== At2g43630, Nucleusenvelope protein, Arabidopsis thaliana ==

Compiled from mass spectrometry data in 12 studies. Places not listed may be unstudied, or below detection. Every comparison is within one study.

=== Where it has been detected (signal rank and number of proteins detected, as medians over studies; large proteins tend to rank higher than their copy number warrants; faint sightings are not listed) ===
- shoot: #1800 of 4800 (2 studies, 1600 to 2000)
- whole plant: #2200 of 4600 (3 studies, 720 to 2400)
- seedling: #2500 of 4900 (8 studies, middle half 2100 to 2700)

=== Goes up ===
- whole seedlings of Arabidopsis thaliana Col-0 grown 3 days in the dark; 24 h white light vs 0 h (etiolated): 1.8× (n=3)
- whole seedlings of Arabidopsis thaliana Col-0 grown 3 days in the dark; 72 h white light vs 0 h (etiolated): 1.6× (n=3)
- whole seedlings of Arabidopsis thaliana Col-0 grown 3 days in the dark; 96 h white light vs 0 h (etiolated): 1.6× (n=3)

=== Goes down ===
- seedlings of Arabidopsis thaliana Col-0; 150 mM NaCl for 2 days vs untreated, in Col-0: 2.4× (n=3)